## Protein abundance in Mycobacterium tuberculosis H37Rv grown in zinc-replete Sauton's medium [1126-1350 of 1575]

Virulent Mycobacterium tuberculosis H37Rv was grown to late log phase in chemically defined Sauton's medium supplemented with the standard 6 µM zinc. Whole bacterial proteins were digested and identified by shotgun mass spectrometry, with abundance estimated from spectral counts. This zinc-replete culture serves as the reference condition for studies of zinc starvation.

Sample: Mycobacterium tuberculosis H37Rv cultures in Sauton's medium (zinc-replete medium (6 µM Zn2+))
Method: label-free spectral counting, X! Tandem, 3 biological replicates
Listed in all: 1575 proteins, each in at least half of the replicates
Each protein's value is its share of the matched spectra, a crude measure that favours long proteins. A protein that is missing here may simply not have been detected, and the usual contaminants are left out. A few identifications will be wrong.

proV ABC-type quaternary amine transporter — 150 ppm
AL123456.3_prot_CCP44246.1_631 — 150 ppm
Rv0074 Conserved protein — 150 ppm
mrr Probable restriction system protein Mrr — 150 ppm
trcR Transcriptional regulatory protein TrcR — 150 ppm
Rv3814c Possible acyltransferase — 150 ppm
patA Phosphatidylinositol mannoside acyltransferase — 150 ppm
Rv3363c DUF742 domain-containing protein — 150 ppm
birA Biotin--[acetyl-CoA-carboxylase] ligase — 150 ppm
Rv2117 DUF503 domain-containing protein — 150 ppm
Rv1465 Possible nitrogen fixation related protein — 150 ppm
Rv2558 Uncharacterized protein Rv2558 — 150 ppm
Rv1632c DUF402 domain-containing protein — 150 ppm
Rv1747 ABC transporter ATP-binding/permease protein Rv1747 — 150 ppm
pntB NAD(P) transhydrogenase subunit beta — 150 ppm
ptpA Low molecular weight protein-tyrosine phosphatase A — 150 ppm
eccE5 ESX-5 secretion system protein EccE5 — 150 ppm
plcB Phospholipase C B — 150 ppm, found in 2 of 3
Rv0637 UPF0336 protein Rv0637 — 150 ppm
ureA Urease subunit gamma — 150 ppm
phoP Possible two component system response transcriptional positive regulator PhoP — 150 ppm
Rv0743c DUF6036 domain-containing protein — 150 ppm
Rv0986 Uncharacterized ABC transporter ATP-binding protein Rv0986 — 140 ppm
trmB tRNA (guanine-N(7)-)-methyltransferase — 140 ppm
ggtA Glutathione hydrolase proenzyme — 140 ppm
obg GTPase Obg — 140 ppm, found in 2 of 3
clpX ATP-dependent Clp protease ATP-binding subunit ClpX — 140 ppm, found in 2 of 3
mce1C Mce-family protein Mce1C — 140 ppm
Rv1260 Uncharacterized protein Rv1260 — 140 ppm
amiA2 Putative amidase AmiA2 — 140 ppm
purD Phosphoribosylamine--glycine ligase — 140 ppm
argG Argininosuccinate synthase — 140 ppm
arfC Uncharacterized membrane protein ArfC — 140 ppm
adhE1 Probable zinc-type alcohol dehydrogenase (E subunit) AdhE1 — 140 ppm
lppK Putative lipoprotein LppK — 140 ppm
Rv3579c Uncharacterized tRNA/rRNA methyltransferase Rv3579c — 140 ppm
fadE29 Acyl-CoA dehydrogenase FadE29 — 140 ppm
argS Arginine--tRNA ligase — 140 ppm
ltp1 propanoyl-CoA C-acyltransferase — 140 ppm
ilvA L-threonine dehydratase biosynthetic IlvA — 140 ppm
Rv0948c Intracellular chorismate mutase — 140 ppm
Rv3174 Probable short-chain dehydrogenase/reductase — 140 ppm
Rv2575 Uncharacterized protein Rv2575 — 140 ppm
Rv2409c Conserved protein — 140 ppm
echA19 Enoyl-CoA hydratase EchA19 — 140 ppm
fbiA Phosphoenolpyruvate transferase — 140 ppm
metZ O-succinylhomoserine sulfhydrylase — 140 ppm
Rv3304 Conserved protein — 130 ppm
trpD Anthranilate phosphoribosyltransferase — 130 ppm
Rv3482c Probable conserved membrane protein — 130 ppm
ctaD Probable cytochrome c oxidase subunit 1 — 130 ppm
AL123456.3_prot_CCP43635.1_375 — 130 ppm
glmS Glutamine--fructose-6-phosphate aminotransferase [isomerizing] — 130 ppm
trkA Trk system potassium uptake protein TrkA — 130 ppm
scoA Probable succinyl-CoA:3-ketoacid coenzyme A transferase subunit A — 130 ppm
Rv3212 Conserved alanine valine rich protein — 130 ppm
trmI tRNA (adenine(58)-N(1))-methyltransferase TrmI — 130 ppm
pcnA Probable poly(A) polymerase PcnA (Polynucleotide adenylyltransferase) (NTP polymerase) (RNA adenylating enzyme) (Poly(A) polymerase) — 130 ppm
Rv1257c Probable oxidoreductase — 130 ppm
Rv2314c Conserved protein — 130 ppm, found in 2 of 3
folK 2-amino-4-hydroxy-6-hydroxymethyldihydropteridine pyrophosphokinase — 130 ppm
echA15 Probable enoyl-CoA hydratase EchA15 (Enoyl hydrase) (Unsaturated acyl-CoA hydratase) (Crotonase) — 130 ppm
prrA Transcriptional regulatory protein PrrA — 130 ppm, found in 2 of 3
Rv1823 UPF0749 protein Rv1823 — 130 ppm
gcvH Glycine cleavage system H protein — 130 ppm, found in 2 of 3
coaBC Coenzyme A biosynthesis bifunctional protein CoaBC — 130 ppm
dapE2 Conserved protein — 130 ppm
echA7 Probable enoyl-CoA hydratase EchA7 (Enoyl hydrase) (Unsaturated acyl-CoA hydratase) (Crotonase) — 130 ppm, found in 2 of 3
Rv1419 Uncharacterized protein Rv1419 — 130 ppm, found in 2 of 3
Rv3207c Conserved protein — 130 ppm
metXA Homoserine O-acetyltransferase — 130 ppm
Rv2923c Uncharacterized protein Rv2923c — 130 ppm
Rv2548A Conserved protein — 130 ppm
Rv0464c Conserved protein — 130 ppm, found in 2 of 3
Rv2172c Conserved protein — 130 ppm
purH Bifunctional purine biosynthesis protein PurH — 130 ppm
echA4 Possible enoyl-CoA hydratase EchA4 (Enoyl hydrase) (Unsaturated acyl-CoA hydratase) (Crotonase) — 130 ppm
prrB Sensor-type histidine kinase PrrB — 130 ppm
atsH Conserved protein — 120 ppm
fadD10 Medium/long-chain-fatty-acid--[acyl-carrier-protein] ligase FadD10 — 120 ppm
Rv1025 Conserved protein — 120 ppm, found in 2 of 3
Rv3817 Possible phosphotransferase — 120 ppm
AL123456.3_prot_CCP43043.1_196 — 120 ppm
mazE7 Antitoxin MazE7 — 120 ppm
Rv1462 Iron-sulfur cluster assembly SufBD family protein Rv1462 — 120 ppm
lipA Lipoyl synthase — 120 ppm
cobIJ Cobalamin biosynthesis protein CobIJ — 120 ppm
glf UDP-galactopyranose mutase — 120 ppm
coaD Phosphopantetheine adenylyltransferase — 120 ppm
Rv1444c ATPase — 120 ppm
Rv2183c Conserved protein — 120 ppm
Rv0825c Conserved protein — 120 ppm
Rv0176 Probable conserved Mce associated transmembrane protein — 120 ppm
Rv1910c UPF0098 protein Rv1910c — 120 ppm
Rv0880 HTH-type transcriptional regulator Rv0880 — 120 ppm
eccA3 ESX-3 secretion system protein EccA3 — 120 ppm
vapB30 Antitoxin VapB30 — 120 ppm
Rv0939 Possible bifunctional enzyme: 2-hydroxyhepta-2,4-diene-1,7-dioate isomerase (HHDD isomerase) + cyclase/dehydrase — 120 ppm, found in 2 of 3
cyp142 Steroid C26-monooxygenase — 120 ppm, found in 2 of 3
dgt Deoxyguanosinetriphosphate triphosphohydrolase-like protein — 120 ppm, found in 2 of 3
hisE Phosphoribosyl-ATP pyrophosphatase — 120 ppm, found in 2 of 3
Rv3777 Probable oxidoreductase — 120 ppm
Rv1719 HTH-type transcriptional regulator Rv1719 — 120 ppm, found in 2 of 3
sigF RNA polymerase sigma factor SigF — 120 ppm
Rv0687 Uncharacterized NAD-dependent oxidoreductase Rv0687 — 120 ppm
Rv1683 Possible bifunctional enzyme long-chain acyl-CoA synthase and lipase — 120 ppm
vapB31 Antitoxin VapB31 — 120 ppm, found in 2 of 3
rpsL Small ribosomal subunit protein uS12 — 120 ppm, found in 2 of 3
vapB43 Antitoxin VapB43 — 110 ppm, found in 2 of 3
AL123456.3_prot_CCP44665.1_1157 — 110 ppm, found in 2 of 3
vapB2 Antitoxin VapB2 — 110 ppm, found in 2 of 3
proC Pyrroline-5-carboxylate reductase — 110 ppm
mce4F Mce-family protein Mce4F — 110 ppm
ahpC Alkyl hydroperoxide reductase C — 110 ppm
cysM O-phosphoserine sulfhydrylase — 110 ppm
pknH Serine/threonine-protein kinase PknH — 110 ppm
Rv3837c Probable phosphoglycerate mutase (Phosphoglyceromutase) (Phosphoglycerate phosphomutase) — 110 ppm
apeB Probable M18 family aminopeptidase 2 — 110 ppm, found in 2 of 3
AL123456.3_prot_CCP45456.1_1253 — 110 ppm, found in 2 of 3
Rv2616 Conserved protein — 110 ppm, found in 2 of 3
cysS Cysteine--tRNA ligase — 110 ppm, found in 2 of 3
Rv3091 Conserved protein — 110 ppm
AL123456.3_prot_CCP43625.1_533 — 110 ppm
Rv1579c Probable PhiRv1 phage protein — 110 ppm
Rv3376 Phosphatase Rv3376 — 110 ppm
fadD5 Probable fatty-acid-CoA ligase FadD5 (Fatty-acid-CoA synthetase) (Fatty-acid-CoA synthase) — 110 ppm
Rv3587c Probable conserved membrane protein — 110 ppm
secBL SecB-like chaperone Rv1957 — 110 ppm
Rv1580c Probable PhiRv1 phage protein — 110 ppm
lipF Carboxylesterase/phospholipase LipF — 110 ppm
relB Antitoxin RelB — 110 ppm
Rv1773c Probable transcriptional regulatory protein — 110 ppm
Rv1209 Conserved protein — 110 ppm
Rv3032A Conserved protein — 110 ppm, found in 2 of 3
ahpD Alkyl hydroperoxide reductase AhpD — 110 ppm, found in 2 of 3
lepB Signal peptidase I — 110 ppm
wbbL N-acetylglucosaminyl-diphospho-decaprenol L-rhamnosyltransferase — 110 ppm
vapB42 — 110 ppm
Rv1118c Conserved protein — 110 ppm
pca Pyruvate carboxylase — 110 ppm
chsH2 3-oxo-4,17-pregnadiene-20-carboxyl-CoA hydratase alpha subunit — 110 ppm
AL123456.3_prot_CCP46103.1_1745 — 110 ppm
PE35 PE family immunomodulator PE35 — 110 ppm
Rv3076 Cyclase — 110 ppm
Rv0786c Protein Rv0786c — 110 ppm
vapB9 Putative antitoxin VapB9 — 110 ppm, found in 2 of 3
Rv0398c Possible secreted protein — 110 ppm, found in 2 of 3
bkdC Dihydrolipoyllysine-residue acyltransferase component of branched-chain alpha-ketoacid dehydrogenase complex — 110 ppm, found in 2 of 3
Rv0857 Cyclase — 110 ppm, found in 2 of 3
Rv1264 pH-sensitive adenylate cyclase Rv1264 — 110 ppm, found in 2 of 3
zur Zinc uptake regulation protein — 100 ppm
Rv0760c Conserved protein — 100 ppm, found in 2 of 3
Rv1106c 3 beta-hydroxysteroid dehydrogenase/Delta 5-->4-isomerase — 100 ppm, found in 2 of 3
Rv1458c Probable unidentified antibiotic-transport ATP-binding protein ABC transporter — 100 ppm, found in 2 of 3
leuC 3-isopropylmalate dehydratase large subunit — 100 ppm, found in 2 of 3
Rv2182c 1-acylglycerol-3-phosphate O-acyltransferase — 100 ppm
menD 2-succinyl-5-enolpyruvyl-6-hydroxy-3-cyclohexene-1-carboxylate synthase — 100 ppm, found in 2 of 3
rbfA Ribosome-binding factor A — 100 ppm, found in 2 of 3
Rv2827c AbiEi antitoxin C-terminal domain-containing protein — 100 ppm
Rv3041c Probable conserved ATP-binding protein ABC transporter — 100 ppm
kstD 3-oxosteroid 1-dehydrogenase — 100 ppm
AL123456.3_prot_CCP42752.1_18 — 100 ppm
Rv1231c Probable membrane protein — 100 ppm, found in 2 of 3
Rv1232c Conserved protein — 100 ppm, found in 2 of 3
Rv2522c Peptidase M20 dimerisation domain-containing protein — 100 ppm
Rv1874 Uncharacterized protein — 100 ppm
Rv1882c Probable short-chain type dehydrogenase/reductase — 100 ppm
mku Non-homologous end joining protein Ku — 100 ppm
fadE36 Possible acyl-CoA dehydrogenase FadE36 — 100 ppm
Rv3259 Exonuclease — 100 ppm
Rv0690c DUF2332 domain-containing protein — 100 ppm
Rv1065 Cysteine dioxygenase — 100 ppm
Rv2294 Putative cystathionine beta-lyase — 100 ppm
lprO Possible lipoprotein LprO — 100 ppm
Rv1083 Transmembrane protein — 100 ppm
PPE41 PPE family protein PPE41 — 100 ppm
Rv2705c Glutathione S-transferase domain-containing protein — 99 ppm, found in 2 of 3
Rv2137c Uncharacterized protein — 98 ppm
PPE68 PPE family immunomodulator PPE68 — 98 ppm
Rv0333 SnoaL-like domain-containing protein — 98 ppm
Rv0459 DUF779 domain-containing protein — 98 ppm
Rv0029 Transmembrane protein — 98 ppm
lipM Probable carboxylic ester hydrolase LipM — 98 ppm
Rv0348 Possible transcriptional regulatory protein — 98 ppm
rsbW Anti-sigma-F factor RsbW — 98 ppm
Rv3438 Conserved protein — 98 ppm
Rv0927c Uncharacterized oxidoreductase Rv0927c — 98 ppm
Rv0385 nitric oxide dioxygenase — 98 ppm
thiG Thiazole synthase — 98 ppm
mazF4 Endoribonuclease MazF4 — 97 ppm
mscL Large-conductance mechanosensitive channel — 97 ppm
Rv3672c Nudix hydrolase domain-containing protein — 97 ppm
purL Phosphoribosylformylglycinamidine synthase subunit PurL — 97 ppm
punA Purine nucleoside phosphorylase — 96 ppm
adhA Probable alcohol dehydrogenase AdhA — 96 ppm
thiL Thiamine-monophosphate kinase — 96 ppm
Rv1424c Uncharacterized protein Rv1424c — 96 ppm
Rv3909 Conserved protein — 96 ppm
Rv3054c NADPH-dependent FMN reductase-like domain-containing protein — 95 ppm
Rv1904 Anti-sigma factor antagonist — 94 ppm, found in 2 of 3
Rv3066 Probable transcriptional regulatory protein (Probably DeoR-family) — 94 ppm, found in 2 of 3
Rv2850c Uncharacterized protein Rv2850c — 93 ppm, found in 2 of 3
Rv0434 Lon N-terminal domain-containing protein — 92 ppm, found in 2 of 3
amiB1 Peptidase M20 domain-containing protein 2 — 92 ppm, found in 2 of 3
ansA L-asparaginase — 92 ppm, found in 2 of 3
espG3 ESX-3 secretion-associated protein EspG3 — 92 ppm, found in 2 of 3
Rv3510c Conserved protein — 91 ppm, found in 2 of 3
Rv0161 Possible oxidoreductase — 91 ppm
cysNC Bifunctional enzyme CysN/CysC — 91 ppm
Rv1865c Probable short-chain type dehydrogenase — 90 ppm, found in 2 of 3
Rv1466 Conserved protein — 90 ppm, found in 2 of 3
gltX Glutamate--tRNA ligase — 90 ppm, found in 2 of 3
lpqP Possible conserved lipoprotein LpqP — 90 ppm
tilS tRNA(Ile)-lysidine synthase — 90 ppm
thrS Threonine--tRNA ligase — 88 ppm
Rv2474c Uncharacterized protein — 88 ppm
Rv0078 Probable transcriptional regulatory protein — 87 ppm, found in 2 of 3
Rv0883c Uncharacterized protein Rv0883c — 87 ppm
Rv2001 Uncharacterized protein Rv2001 — 87 ppm
Rv2256c DUF3145 domain-containing protein — 87 ppm
valS Valine--tRNA ligase — 87 ppm
Rv0477 Uncharacterized protein Rv0477 — 87 ppm
uvrA UvrABC system protein A — 87 ppm
lucA Lipid uptake coordinator A — 87 ppm
moaX Molybdopterin synthase catalytic subunit 1 — 87 ppm